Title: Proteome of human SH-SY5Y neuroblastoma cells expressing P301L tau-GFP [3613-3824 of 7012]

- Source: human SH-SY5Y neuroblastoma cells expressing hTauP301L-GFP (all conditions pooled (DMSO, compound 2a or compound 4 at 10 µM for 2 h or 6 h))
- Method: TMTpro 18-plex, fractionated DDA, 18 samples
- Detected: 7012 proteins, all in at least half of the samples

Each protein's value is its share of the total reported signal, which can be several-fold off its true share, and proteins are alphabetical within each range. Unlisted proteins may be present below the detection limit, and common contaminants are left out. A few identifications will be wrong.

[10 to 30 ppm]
gene	protein_name
ABHD10	Palmitoyl-protein thioesterase ABHD10, mitochondrial
ABLIM2	Actin-binding LIM protein 2
ACBD7	Acyl-CoA-binding domain-containing protein 7
ACOT8	Acyl-coenzyme A thioesterase 8
ALMS1	Centrosome-associated protein ALMS1
ARHGEF10L	Rho guanine nucleotide exchange factor 10-like protein
ARL6	ADP-ribosylation factor-like protein 6
ARPIN/AP3S2	Arpin
ASCC1	Activating signal cointegrator 1 complex subunit 1
ASRGL1	Isoaspartyl peptidase/L-asparaginase
ATAD2B	ATPase family AAA domain-containing protein 2B
ATE1	Arginyl-tRNA--protein transferase 1
BCAR1	Breast cancer anti-estrogen resistance protein 1
BCAT2	Branched-chain-amino-acid aminotransferase, mitochondrial
BEND3	BEN domain-containing protein 3
C11orf54	Ester hydrolase C11orf54
C17orf75	Protein Njmu-R1
C1orf198	Uncharacterized protein C1orf198
C2orf49	Ashwin
CADM1	Cell adhesion molecule 1
CCDC22	Coiled-coil domain-containing protein 22
CCDC9	Coiled-coil domain-containing protein 9
CCND1	G1/S-specific cyclin-D1
CCNT1	Cyclin-T1
CD276	CD276 antigen
CD2AP	CD2-associated protein
CENPC	Centromere protein C
CENPI	Centromere protein I
CHRNA3	Neuronal acetylcholine receptor subunit alpha-3
CHUK	Inhibitor of nuclear factor kappa-B kinase subunit alpha
CIT	Citron Rho-interacting kinase
CLPP	ATP-dependent Clp protease proteolytic subunit, mitochondrial
CNNM3	Metal transporter CNNM3
CNOT11	CCR4-NOT transcription complex subunit 11
COA6	Cytochrome c oxidase assembly factor 6 homolog
COMMD9	COMM domain-containing protein 9
COPS7A	COP9 signalosome complex subunit 7a
CORO2A	Coronin-2A
CRIPT	Cysteine-rich PDZ-binding protein
DCHS1	Protocadherin-16
DCX	Neuronal migration protein doublecortin
DNAJC12	DnaJ homolog subfamily C member 12
DNAJC5	DnaJ homolog subfamily C member 5
DNASE2	Deoxyribonuclease-2-alpha
DPM3	Dolichol-phosphate mannosyltransferase subunit 3
DRAP1	Dr1-associated corepressor
ECD	Protein ecdysoneless homolog
EHBP1	EH domain-binding protein 1
EI24	Etoposide-induced protein 2.4 homolog
EPB41L1	Band 4.1-like protein 1
ERCC1	DNA excision repair protein ERCC-1
FAN1	Fanconi-associated nuclease 1
FDX1	Adrenodoxin, mitochondrial
FHIP1B	FHF complex subunit HOOK-interacting protein 1B
FLYWCH2	FLYWCH family member 2
GATC	Glutamyl-tRNA(Gln) amidotransferase subunit C, mitochondrial
GCC1	GRIP and coiled-coil domain-containing protein 1
GCC2	GRIP and coiled-coil domain-containing protein 2
GCLC	Glutamate--cysteine ligase catalytic subunit
GK/GK3/GK2	Glycerol kinase
GLA	Alpha-galactosidase A
GMNN	Geminin
GNAI1	Guanine nucleotide-binding protein G(i) subunit alpha-1
GPATCH8	G patch domain-containing protein 8
GPC2	Glypican-2
GPX7	Glutathione peroxidase 7
GSK3B	Glycogen synthase kinase-3 beta
GTF2H1	General transcription factor IIH subunit 1
HDDC2	5'-deoxynucleotidase HDDC2
HEATR3	HEAT repeat-containing protein 3
HECTD4	Probable E3 ubiquitin-protein ligase HECTD4
HJURP	Holliday junction recognition protein
HMBOX1	Homeobox-containing protein 1
HMGN3	High mobility group nucleosome-binding domain-containing protein 3
IFIT5	Interferon-induced protein with tetratricopeptide repeats 5
INF2	Inverted formin-2
INTS12	Integrator complex subunit 12
IP6K1	Inositol hexakisphosphate kinase 1
KANSL3	KAT8 regulatory NSL complex subunit 3
KBTBD11	Kelch repeat and BTB domain-containing protein 11
KEAP1	Kelch-like ECH-associated protein 1
KIF20A	Kinesin-like protein KIF20A
KLHL12	Kelch-like protein 12
LAMA5	Laminin subunit alpha-5
LAMC1	Laminin subunit gamma-1
LGALSL	Galectin-related protein
LRBA	Lipopolysaccharide-responsive and beige-like anchor protein
LRCH2	Leucine-rich repeat and calponin homology domain-containing protein 2
LRRC58	Leucine-rich repeat-containing protein 58
LSAMP	Limbic system-associated membrane protein
LYRM2	LYR motif-containing protein 2
LYSMD1	LysM and putative peptidoglycan-binding domain-containing protein 1
LYSMD2	LysM and putative peptidoglycan-binding domain-containing protein 2
M6PR	Cation-dependent mannose-6-phosphate receptor
MAP7	Ensconsin
MAST3	Microtubule-associated serine/threonine-protein kinase 3
MAX	Protein max
MCCC1	Methylcrotonoyl-CoA carboxylase subunit alpha, mitochondrial
MED15	Mediator of RNA polymerase II transcription subunit 15
MIS12	Protein MIS12 homolog
MKRN2	E3 ubiquitin-protein ligase makorin-2
MLLT1	Protein ENL
MNAT1	CDK-activating kinase assembly factor MAT1
MON2	Protein MON2 homolog
MORF4L2	Mortality factor 4-like protein 2
MPV17	Mitochondrial inner membrane protein Mpv17
MRPL33	Large ribosomal subunit protein bL33m
MRPL4	Large ribosomal subunit protein uL4m
MRPL51	Large ribosomal subunit protein mL51
MRPL57	Large ribosomal subunit protein mL63
NAP1L5	Nucleosome assembly protein 1-like 5
NAPG	Gamma-soluble NSF attachment protein
NEDD4L	E3 ubiquitin-protein ligase NEDD4-like
NF1	Neurofibromin
NOL12	Nucleolar protein 12
NR2C2	Nuclear receptor subfamily 2 group C member 2
NSUN4	5-cytosine rRNA methyltransferase NSUN4
NUDT2	Bis(5'-nucleosyl)-tetraphosphatase [asymmetrical]
OBSL1	Obscurin-like protein 1
ORC6	Origin recognition complex subunit 6
PACS1	Phosphofurin acidic cluster sorting protein 1
PARP2	Poly [ADP-ribose] polymerase 2
PDLIM4	PDZ and LIM domain protein 4
PEX5	Peroxisomal targeting signal 1 receptor
PI4KA	Phosphatidylinositol 4-kinase alpha
PLS1	Plastin-1
PNISR	Arginine/serine-rich protein PNISR
PNMA1	Paraneoplastic antigen Ma1
POGK	Pogo transposable element with KRAB domain
POGLUT3	Protein O-glucosyltransferase 3
POLD2	DNA polymerase delta subunit 2
POLD3	DNA polymerase delta subunit 3
POLR2L	DNA-directed RNA polymerases I, II, and III subunit RPABC5
POLR3B	DNA-directed RNA polymerase III subunit RPC2
POP4	Ribonuclease P protein subunit p29
POP7	Ribonuclease P protein subunit p20
PPFIBP1	Liprin-beta-1
PPP1R14B	Protein phosphatase 1 regulatory subunit 14B
PRKAA1	5'-AMP-activated protein kinase catalytic subunit alpha-1
PRKAR1B	cAMP-dependent protein kinase type I-beta regulatory subunit
PRORP	Mitochondrial ribonuclease P catalytic subunit
PSMD10	26S proteasome non-ATPase regulatory subunit 10
PXDN	Peroxidasin homolog
QTRT1	Queuine tRNA-ribosyltransferase catalytic subunit 1
RABGGTB	Geranylgeranyl transferase type-2 subunit beta
RALBP1	RalA-binding protein 1
RBMXL1	RNA binding motif protein, X-linked-like-1
RFTN1	Raftlin
RIOK2	Serine/threonine-protein kinase RIO2
RNF113A	E3 ubiquitin-protein ligase RNF113A
RPP30	Ribonuclease P protein subunit p30
RPS19BP1	Active regulator of SIRT1
RPS6KA1	Ribosomal protein S6 kinase alpha-1
RTN3	Reticulon-3
RWDD1	RWD domain-containing protein 1
SAP130	Histone deacetylase complex subunit SAP130
SDC1	Syndecan-1
SDF2L1	Stromal cell-derived factor 2-like protein 1
SENP3	Sentrin-specific protease 3
SETD1A	Histone-lysine N-methyltransferase SETD1A
SETMAR	Histone-lysine N-methyltransferase SETMAR
SH3BP1	SH3 domain-binding protein 1
SINHCAF	SIN3-HDAC complex-associated factor
SKP2	S-phase kinase-associated protein 2
SLC35A4	SLC35A4 upstream open reading frame protein
SLC39A14	Metal cation symporter ZIP14
SMAD5	Mothers against decapentaplegic homolog 5
SNUPN	Snurportin-1
SNX17	Sorting nexin-17
SOD2	Superoxide dismutase [Mn], mitochondrial
SPINDOC	Spindlin interactor and repressor of chromatin-binding protein
SQSTM1	Sequestosome-1
SRP19	Signal recognition particle 19 kDa protein
SSR4	Translocon-associated protein subunit delta
STRA6	Receptor for retinol uptake STRA6
STRN3	Striatin-3
STX10	Syntaxin-10
SYCP1	Synaptonemal complex protein 1
SYF2	Pre-mRNA-splicing factor SYF2
SYNE1	Nesprin-1
SYNPO	Synaptopodin
TAOK1	Serine/threonine-protein kinase TAO1
TASOR2	Protein TASOR 2
TBPL1	TATA box-binding protein-like 1
TBX2	T-box transcription factor TBX2
TBX3	T-box transcription factor TBX3
TCF12	Transcription factor 12
TGOLN2	Trans-Golgi network integral membrane protein 2
THOC7	THO complex subunit 7
TIPIN	TIMELESS-interacting protein
TM9SF3	Transmembrane 9 superfamily member 3
TMEM165	Putative divalent cation/proton antiporter TMEM165
TMEM209	Transmembrane protein 209
TMEM230	Transmembrane protein 230
TMT1A	Thiol S-methyltransferase TMT1A
TMX4	Thioredoxin-related transmembrane protein 4
TNKS1BP1	182 kDa tankyrase-1-binding protein
TRAPPC2L	Trafficking protein particle complex subunit 2-like protein
TRIP4	Activating signal cointegrator 1
UBE2D2	Ubiquitin-conjugating enzyme E2 D2
UBE2E1	Ubiquitin-conjugating enzyme E2 E1
UQCR10	Cytochrome b-c1 complex subunit 9
USP3	Ubiquitin carboxyl-terminal hydrolase 3
VANGL2	Vang-like protein 2
VPS39	Vam6/Vps39-like protein
VTI1A	Vesicle transport through interaction with t-SNAREs homolog 1A
WBP2	WW domain-binding protein 2
ZFYVE1	Zinc finger FYVE domain-containing protein 1
ZNF280D	Zinc finger protein 280D
ZNF609	Zinc finger protein 609
ZNF830	Zinc finger protein 830
ZNHIT2	Zinc finger HIT domain-containing protein 2